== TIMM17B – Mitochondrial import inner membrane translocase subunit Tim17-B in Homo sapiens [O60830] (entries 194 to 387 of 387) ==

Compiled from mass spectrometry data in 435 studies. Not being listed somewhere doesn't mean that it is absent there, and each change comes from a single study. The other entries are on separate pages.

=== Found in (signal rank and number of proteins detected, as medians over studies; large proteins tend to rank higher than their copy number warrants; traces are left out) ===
  enteroids: no. 3900 of 6300 (1 study)
  NCI-H2030 cells: no. 3900 of 6200 (1 study)
  LS180 cells: no. 5200 of 11000 (1 study)
  astrocytes (Homo sapiens with Severe acute respiratory syndrome coronavirus 2): no. 3700 of 5600 (1 study)
  IGROV1 cells: no. 3600 of 5200 (1 study)
  pericytes: no. 4000 of 6500 (1 study)
  liver spheroids: no. 3800 of 5900 (1 study)
  Hep3B2.1-7 cells: no. 4000 of 6600 (1 study)
  VCaP cells: no. 4200 of 7100 (1 study)
  ML-2 cells: no. 3800 of 5800 (1 study)
  HUVEC: no. 4600 of 8500 (3 studies, 3900 to 5600)
  transplanted colon organoids: no. 4100 of 6700 (1 study)
  MDA-MB-468 cells: no. 4700 of 8800 (2 studies, 4500 to 4900)
  TEX cells: no. 4200 of 6800 (1 study)
  SNU-423 cells: no. 4100 of 6600 (1 study)
  urothelial cells: no. 4500 of 7500 (1 study)
  EOL-1 cells: no. 3900 of 5900 (1 study)
  LS1034 cells: no. 4600 of 7900 (1 study)
  THP-1 cells: no. 4100 of 6200 (5 studies, 2400 to 4800)
  Flp-In T-REx 293 cells: no. 4800 of 8300 (1 study)
  pericytes (Homo sapiens with Human immunodeficiency virus 1 with Severe acute respiratory syndrome coronavirus 2): no. 4200 of 6500 (1 study)
  NCI-H660 cells: no. 5100 of 9500 (1 study)
  urothelial cells (Homo sapiens with BK polyomavirus): no. 4600 of 7500 (1 study)
  JJN-3 cells: no. 4800 of 8400 (1 study)
  lung adenocarcinoma cells: no. 4500 of 7100 (2 studies, 3800 to 5200)
  bone marrow mesenchymal stem cells: no. 4400 of 7100 (1 study)
  MCF7 and T47D cells: no. 4600 of 7400 (1 study)
  EBC-1 cells: no. 4400 of 7100 (1 study)
  HaCaT cells: no. 5000 of 9000 (2 studies, 4700 to 5300)
  GAMG cells: no. 4600 of 7400 (1 study)
  RS4;11 cells: no. 4100 of 5800 (1 study)
  iPSC-derived astrocytes (Homo sapiens with JC polyomavirus): no. 4600 of 7600 (1 study)
  colorectal tumor: no. 5300 of 10000 (1 study)
  RC-K8 cells: no. 4700 of 7800 (1 study)
  KYSE-270 cells: no. 4900 of 8300 (1 study)
  RCC4 cells: no. 4300 of 6300 (1 study)
  ovarian tumor: no. 5100 of 8900 (1 study)
  fibroblasts: no. 4700 of 7600 (1 study)
  glioma stem cells: no. 5000 of 8500 (2 studies, 4100 to 5900)
  WM239A cells: no. 4600 of 7200 (1 study)
  pericytes (Homo sapiens with Severe acute respiratory syndrome coronavirus 2): no. 4400 of 6500 (1 study)
  A549-hACE2 cells: no. 4400 of 6700 (1 study)
  patient-derived tumoroids: no. 4400 of 6600 (1 study)
  A549-hACE2 cells (Homo sapiens with Severe acute respiratory syndrome coronavirus 2): no. 4500 of 6700 (1 study)
  OECM-1 cells: no. 4500 of 6700 (1 study)
  U-937 cells: no. 4400 of 6400 (3 studies, 3700 to 5000)
  adrenal gland: no. 4600 of 6900 (2 studies, 4000 to 5200)
  Ramos cells: no. 4600 of 6800 (1 study)
  embryoid bodies: no. 5500 of 9500 (1 study)
  SW620 cells: no. 4600 of 6800 (3 studies, 2800 to 5400)
  NALM-6 cells: no. 5100 of 8100 (1 study)
  SUM159PT cells: no. 4800 of 7200 (1 study)
  osteoblasts: no. 4800 of 7100 (1 study)
  placenta barrier model: no. 4800 of 7000 (1 study)
  kidney endothelial cells: no. 5400 of 8500 (1 study)
  lung endothelial cells: no. 5400 of 8500 (1 study)
  blood outgrowth endothelial cells: no. 5400 of 8300 (1 study)
  BT-20 cells: no. 5300 of 8100 (1 study)
  cardiac endothelial cells: no. 5500 of 8400 (1 study)
  KBM-7 cells: no. 5300 of 7500 (1 study)
  liver endothelial cells: no. 5600 of 8400 (1 study)
  mammary xenograft tumor (Homo sapiens with Mus musculus): no. 5500 of 8100 (1 study)
  aortic endothelial cells: no. 5700 of 8600 (1 study)
  brain endothelial cells: no. 5700 of 8500 (1 study)
  KCNR cells: no. 5800 of 8700 (1 study)
  endothelial colony forming cells: no. 5600 of 8300 (1 study)
  iPSC-derived neural cells: no. 5700 of 8300 (1 study)
  MAST109 cells: no. 6000 of 8700 (1 study)
  lentoid bodies: no. 6000 of 8700 (1 study)
  Mast97 cells: no. 6100 of 8700 (1 study)
  SK-MEL-28 cells: no. 6900 of 11000 (1 study)
  1321N1 cells: no. 7000 of 11000 (1 study)
  HCT116 cells: no. 7200 of 11000 (1 study)

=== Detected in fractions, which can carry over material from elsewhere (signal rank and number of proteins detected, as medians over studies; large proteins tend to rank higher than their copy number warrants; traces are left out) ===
  induced pluripotent stem cells, mitochondria-enriched membranes: no. 360 of 3300 (1 study)
  HEK293T cells, mitochondria: no. 360 of 2800 (3 studies, 250 to 540)
  SH-SY5Y cells, mitochondria: no. 460 of 3000 (1 study)
  HAP1 cells, mitochondria: no. 460 of 2700 (1 study)
  HEK293 cells, mitochondria: no. 770 of 6900 (3 studies, 490 to 1500)
  HEK293F cells, microsomes: no. 660 of 3500 (1 study)
  Kelly cells, plasma membrane: no. 650 of 3400 (1 study)
  U2OS cells, mitochondria-enriched membranes: no. 720 of 3900 (1 study)
  IMR-5 cells, plasma membrane: no. 870 of 4500 (1 study)
  K562 cells, mitochondria: no. 740 of 3100 (1 study)
  K562 cells, mitochondria insoluble fraction: no. 740 of 2700 (1 study)
  neuroblastoma xenograft, plasma membrane: no. 1000 of 4300 (1 study)
  U2OS cells, mitochondrial membranes: no. 990 of 3600 (1 study)
  SK-N-BE(2)-C cells, plasma membrane: no. 1200 of 4900 (1 study)
  SK-N-AS cells, plasma membrane: no. 1200 of 4400 (1 study)

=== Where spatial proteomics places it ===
  mitochondrion: NCI-H1568 cells, NCI-H1975 cells, NCI-H2009 cells, NCI-H727 cells, Flp-In 293 cells, MRC-5 cells, U2OS cells, HEK293 cells, THP-1 cells, iPSC-CMs, A549 cells

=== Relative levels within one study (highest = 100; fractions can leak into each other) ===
  LCC2 cells 100, MCF7 cells 81, SK-BR-3 cells 74, HCC1954 cells 64, down to HCC1187 cells 45
  Kasumi-1 cells 100, Mono-Mac-6 cells 87, NB4 cells 84, SKM-1 cells 83, down to HEL92.1.7 cells 44
  SH-4 cells 100, RPMI-7951 cells 60, SK-MEL-1 cells 53, SK-MEL-3 cells 27, down to A375 cells 18
  Kasumi-10 cells 100, BE-13 cells 74, A3 cells 73, KARPAS-45 cells 72, down to RPMI-8402 cells 50
  TT cells 100, KYSE-270 cells 56, COR-L24 cells 21, SU.86.86 cells 12
  HEK293T cells 100, Jurkat cells 81, SK-N-AS cells 54, CAL-33 cells 35
  PLC/PRF/5 cells 100, HepG2 cells 79, Huh7 cells 71, HLE cells 69, down to SNU-387 cells 14
  MCF7 cells 100, Jurkat cells 82, K562 cells 76, NCI-H1975 cells 75, down to LPS141 cells 34
  MIA PaCa-2 cells 100, PANC-1 cells 68, Panc 10.05 cells 39, AsPC-1 cells 27, down to SW1990 cells 6
  NOMO-1 cells 100, K562 cells 51, MOLM-16 cells 34
  fractions of HEK293T cells: whole 100, SEC61b-positive ER membrane vesicles 37, microsomes 30
  fractions of MDA-MB-231 cells: blebbisomes 100, motile vesicles 85, large extracellular vesicles 26

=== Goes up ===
  HIV-1 and SARS-CoV-2 co-infection vs mock, in primary human brain astrocytes cultured from healthy cortical tissue: 1.5-fold (n=3)
  EBV infection (2 days) vs uninfected, in primary B cells isolated from human peripheral blood and cultured: 1.4-fold (n=3)
  EBV infection (4 days) vs uninfected, in primary B cells isolated from human peripheral blood and cultured: 1.9-fold (n=3)
  EBV infection (7 days) vs uninfected, in primary B cells isolated from human peripheral blood and cultured: 1.8-fold (n=3)
  EBV infection (14 days) vs uninfected, in primary B cells isolated from human peripheral blood and cultured: 2-fold (n=3)
  EBV infection (28 days) vs uninfected, in primary B cells isolated from human peripheral blood and cultured: 1.8-fold (n=3)
  FBL knockdown vs scrambled control, 96 h, in cultured human cells: 1.5-fold (n=3)
  MRPS27 knockout vs wild type, in human HEK293 cells: 1.8-fold (n=4)
  MFN2-FLAG re-expression vs MFN2 knockout, in human HEK293 cells: 1.7-fold (n=5)
  chronic heat stress 39 °C for 4 days vs 37 °C, wild type, in human HEK293T cells: 1.5-fold (n=3)
  Torin2 (24 h) vs DMSO, in human HMC3 microglial cells: 1.6-fold (n=3)
  Inflachromene (5 days) vs untreated, in proliferative early-passage human IMR90 lung fibroblasts: 2.4-fold (n=3)
  day 6 vs day 0 of neuronal differentiation, in H9 human embryonic stem cells differentiating into induced neurons by NGN2 induction: 1.3-fold (n=2)
  day 10 vs day 0 of neuronal differentiation, in H9 human embryonic stem cells differentiating into induced neurons by NGN2 induction: 1.4-fold (n=2)
  iPSC 201B7 vs parental dermal fibroblasts, in human induced pluripotent stem cells 201B7 vs human dermal fibroblasts HDF1388 in culture: quantified only in iPSC (n=3)
  passage 0 vs day 17 of differentiation, in human induced pluripotent stem cells differentiated into keratinocytes in culture: 1.5-fold (n=5)
  day 7 of neuronal differentiation vs undifferentiated iPSCs, in human KOLF2.1J iPSCs differentiated into neurons in culture: 1.6-fold (n=5)
  day 17 of differentiation vs day 0 iPSCs, in human Ff-I01 iPSCs differentiated into hepatocyte-like cells in 2D culture: 1.7-fold (n=2)
  chronic BRAF-inhibitor resistant vs parental, both DMSO-treated, in human K029A melanoma cells: 2.3-fold (n=3)
  hepatocellular carcinoma tumor vs adjacent non-tumorous liver, in immune cell-depleted cell pellets (tumor, hepatocyte and stromal cells) from liver tissue of patients with hepatocellular carcinoma: 2.3-fold (n=29)
  LNCaP prostate cancer cells vs benign RWPE-1 cells, both in MEM, in human LNCaP prostate cancer cells vs human RWPE-1 benign prostate epithelial cells: 2.4-fold (n=3)
  compound T (48 h) vs DMSO, in human LNCaP cells: 1.6-fold (n=3)
  radioresistant vs parental (radiosensitive), in human MDA-MB-231 triple-negative breast cancer cells: 1.6-fold (n=3)
  JWJ-01-306 (3 days) vs DMSO, in human pancreatic ductal adenocarcinoma cells: 1.6-fold (n=3)
  PC3 prostate cancer cells vs benign RWPE-1 cells, both in MEM, in human PC3 prostate cancer cells vs human RWPE-1 benign prostate epithelial cells: 1.5-fold (n=3)
  10 µM TBBPA vs DMSO (8 days), in in vitro differentiated human SGBS adipocytes: 1.6-fold (n=4)
  MVA infection (12 h) vs mock-infected (12 h), in PMA-differentiated human THP-1 macrophages: 1.6-fold (n=2)
  MVA infection with cytosine arabinoside (12 h) vs mock-infected (12 h), in PMA-differentiated human THP-1 macrophages: 1.5-fold (n=2)
  temozolomide for 21 days vs untreated, in human U251 glioblastoma cells under continuous temozolomide treatment: 1.9-fold (n=5)
  TBXT-inhibiting DARPin D4 vs control DARPin E3_5, both with non-targeting sgRNA, in human UM-Chor1 chordoma cells expressing Cas9: 2.6-fold (n=3)
  TBXT-inhibiting DARPin D4 vs control DARPin E3_5, both with IGFBP3 knockout, in human UM-Chor1 chordoma cells expressing Cas9: 1.6-fold (n=3)

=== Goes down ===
  22Rv1 prostate cancer cells vs benign RWPE-1 cells, both in MEM, in human 22Rv1 prostate cancer cells vs human RWPE-1 benign prostate epithelial cells: quantified only in RWPE-1 MEM (n=3)
  prototypic OROV BeAn infection vs mock, in brain organoids derived from human induced pluripotent stem cells: quantified only in Mock (n=3)
  novel reassortant OROV infection vs mock, in brain organoids derived from human induced pluripotent stem cells: quantified only in Mock (n=3)
  SARS-CoV-2 infection (24 h) vs mock, in human Calu-3 cells: 1.6-fold (n=3)
  day 25 vs day 0 of differentiation, in human cerebral organoids derived from stem cells: 1.4-fold (n=4)
  day 43 vs day 0 of differentiation, in human cerebral organoids derived from stem cells: 1.7-fold (n=4)
  day 70 vs day 0 of differentiation, in human cerebral organoids derived from stem cells: 1.9-fold (n=4)
  day 120 vs day 0 of differentiation, in human cerebral organoids derived from stem cells: 2.1-fold (n=4)
  polychromatophilic stage vs late basophilic stage, in FACS-sorted erythroid cells from in vitro differentiation of human CD34+ hematopoietic stem and progenitor cells: 3.5-fold (n=4)
  HSV-1 infection 48 h vs 0 h, in human gingival fibroblasts cultured in vitro: 1.5-fold (n=3)
  5 µM FRB44 vs untreated, in patient-derived GNS166 glioma stem cells cultured as adherent neural stem cell cultures: 1.6-fold (n=4)
  ATP5MG-tFT expression vs no fusion protein, in human HEK293 Flp-In T-REx cells: 1.8-fold (n=4)
  ATP5MG-tFT vs ILE-Deg-tFT expression, in human HEK293 Flp-In T-REx cells: 1.8-fold (n=4)
  MFN2 knockout vs wild type, in human HEK293 cells: 1.7-fold (n=5)
  chronic heat stress 39 °C for 1 day vs 37 °C, Hsp90β knockout, in human HEK293T cells: 1.6-fold (n=3)
  HNF4A DNA-binding domain deletion vs wild type, at day 16, in immature hepatocytes (day 16 of differentiation) derived from human embryonic stem cells: 2-fold (n=4)
  25 µM mitragynine (24 h) vs DMSO vehicle, in human HT-29 colorectal adenocarcinoma cells: 2.3-fold (n=5)
  50 µM mitragynine (24 h) vs DMSO vehicle, in human HT-29 colorectal adenocarcinoma cells: 2.3-fold (n=5)
  iPSC-derived endothelial cells (day 21) vs undifferentiated iPSCs, in human iPSC-derived endothelial cells vs human induced pluripotent stem cells: 1.8-fold (n=3)
  day 17 of differentiation vs day 0, in human induced pluripotent stem cells differentiated into keratinocytes in culture: 1.5-fold (n=5)
  erdafitinib-resistant vs parental, in human JMSU1 bladder cancer cells: 1.8-fold (n=3)
  palbociclib (7 days) vs DMSO, in serum-containing medium, in human MDA-MB-231 breast cancer cells: 1.3-fold (n=2)
  IGF1 supplementation vs none, day 7 of differentiation, in primary human myotubes differentiated in culture from skeletal muscle myoblasts in serum-free medium: 2.1-fold (n=4)
  IGF1 supplementation vs none, day 9 of differentiation, in primary human myotubes differentiated in culture from skeletal muscle myoblasts in serum-free medium: 1.8-fold (n=4)
  IGF1 supplementation vs none, day 10 of differentiation, in primary human myotubes differentiated in culture from skeletal muscle myoblasts in serum-free medium: 1.6-fold (n=4)
  long-term zinc treatment vs untreated, in human PC-3 prostate cancer cells: 2.2-fold (n=3)
  palbociclib alone (enlarged) vs palbociclib plus Torin1 for 6 days, in human RPE1 cells arrested in G1 with palbociclib: 1.9-fold (n=3)
  retinoic acid (7 days) vs vehicle, in human SH-SY5Y neuroblastoma cells: quantified only in vehicle 7 d (n=3)
  M1-like polarization (IFN-gamma + LPS) vs M0 macrophages, in PMA-differentiated human THP-1 macrophages: 1.5-fold (n=3)
  M2-like polarization (IL-4 + IL-13) vs M0 macrophages, in PMA-differentiated human THP-1 macrophages: 1.7-fold (n=3)

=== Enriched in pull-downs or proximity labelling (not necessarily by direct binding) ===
  ILS-1 probe with UV crosslinking vs DMSO, in avidin pull-downs of the soluble fraction from human A549 cells: 5-fold (n=6)
  VU439 probe vs vehicle (DMSO), in streptavidin-enriched cross-linked proteins from doxycycline-inducible human CFBE41o- bronchial epithelial cells expressing F508del CFTR: quantified only in Probe (n=4)
  RP11-433J24.5 microprotein pull-down vs FLAG control, in anti-FLAG pull-downs from human cells expressing FLAG-tagged constructs: 2.1-fold (n=3)
  TMEM126A-Flag pull-down vs wild-type control, digitonin, in anti-FLAG pull-downs from human cultured cells: quantified only in TMEM126A-Flag Dig (n=3)
  x-alk-IAA probe with UV vs DMSO vehicle, in neutravidin pull-downs of clicked probe-labeled proteins from human epithelial cancer cells: quantified only in x-alk-IAA UV (n=4)
  x-alk-IAA probe with UV vs without UV, in neutravidin pull-downs of clicked probe-labeled proteins from human epithelial cancer cells: quantified only in x-alk-IAA UV (n=4)
  wild-type envelope pull-down vs control pull-down, in anti-FLAG pull-downs from human HaCaT keratinocytes expressing FLAG-tagged dengue virus envelope protein: quantified only in HaCaT WT E (n=3)
  E273T envelope pull-down vs control pull-down, in anti-FLAG pull-downs from human HaCaT keratinocytes expressing FLAG-tagged dengue virus envelope protein: quantified only in HaCaT E273T (n=3)
  FLAG-SFXN4 pull-down vs control pull-down, in anti-FLAG pull-downs from human HEK293 cells: 13-fold (n=3)
  COX4-FLAG pull-down vs untagged control, in anti-FLAG pull-downs from human HEK293 cells: quantified only in COX4-FLAG WT (n=3)
  wild-type GATAD1 pull-down vs non-induced control, in anti-FLAG pull-downs from human Flp-In T-REx HEK-293 cells expressing BirA-FLAG-GATAD1: 2.8-fold (n=3)
  GATAD1 S102A pull-down vs non-induced control, in anti-FLAG pull-downs from human Flp-In T-REx HEK-293 cells expressing BirA-FLAG-GATAD1: 2.9-fold (n=3)
  FLAG-TOM20 pull-down vs control pull-down, in anti-FLAG pull-downs of mitochondria from human HEK293 Flp-In T-REx cells: 2.1-fold (n=4)
  Af1521 beads vs empty beads, with wild-type PARP14 expressed, in Af1521 macrodomain pull-downs from human HEK293T cells expressing YFP-PARP14 vs empty control-bead pull-downs from human HEK293T cells expressing YFP-PARP14: 2.8-fold (n=5, technical repeats)
  Af1521 beads vs empty beads, with macrodomain 1 mutant PARP14 expressed, in Af1521 macrodomain pull-downs from human HEK293T cells expressing YFP-PARP14 vs empty control-bead pull-downs from human HEK293T cells expressing YFP-PARP14: 3.3-fold (n=5, technical repeats)
  TOMM22-FLAG pull-down vs empty vector pull-down, in anti-FLAG pull-downs from mitochondria of human HEK293T cells: 4.9-fold (n=4)
  AFG3L2-His pull-down vs cells without His-tagged bait, in anti-His pull-downs from human HEK293T Flp-In T-REx cells after DSP cross-linking and digitonin lysis: 14-fold (n=4)
  AFG3L2 E408Q-His pull-down vs cells without His-tagged bait, in anti-His pull-downs from human HEK293T Flp-In T-REx cells after DSP cross-linking and digitonin lysis: 7.9-fold (n=4)
  Flag-UBL3 pull-down vs Flag-UBL3 C113/114A mutant pull-down, in anti-FLAG pull-downs from human MDA-MB-231 cells: quantified only in Flag-UBL3 (n=3)
  probe 1 vs Navtemadlin alone without probe, in streptavidin-enriched proteins from human SJSA-1 cells photo-crosslinked with clickable probes: quantified only in Probe 1 (n=4)
  probe 2 vs Navtemadlin alone without probe, in streptavidin-enriched proteins from human SJSA-1 cells photo-crosslinked with clickable probes: quantified only in Probe 2 (n=4)

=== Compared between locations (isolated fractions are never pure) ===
  density fraction 7 (mitochondria-enriched EVs) vs fraction 4 (endo-lysosomal-enriched EVs), in extracellular vesicles isolated by density gradient from postmortem brain tissue of individuals with Alzheimer's disease: 3.4-fold higher (n=8)
  density fraction 8 vs fraction 1, in extracellular vesicles isolated by density gradient from postmortem brain tissue of individuals with Alzheimer's disease: 19-fold higher (n=5)
  membrane/organelle fraction vs cytosol, resting cells, in Homo sapiens CD4+ T cells: 3.2-fold higher (n=3)
  foreskin fibroblasts vs HS980 embryonic stem cells, in Homo sapiens: 2.1-fold lower (n=3)
  microsomes vs cell lysate, in human HEK293T cells expressing cleavable epitope-tagged SEC61b: 2.8-fold lower (n=3)
  HepG2 cells vs PH5CH hepatocytes, in Homo sapiens: 2.3-fold higher (n=3)
  HLE cells vs PH5CH hepatocytes, in Homo sapiens: 2.1-fold higher (n=3)
  HUVECs vs iPSCs, in Homo sapiens: 2.2-fold lower (n=3)
  liver sinusoidal endothelial cells vs hepatocytes, in Homo sapiens: 6.1-fold lower (n=3)
  nucleus vs whole cell input, in human neural stem cells: 1.7-fold lower (n=4)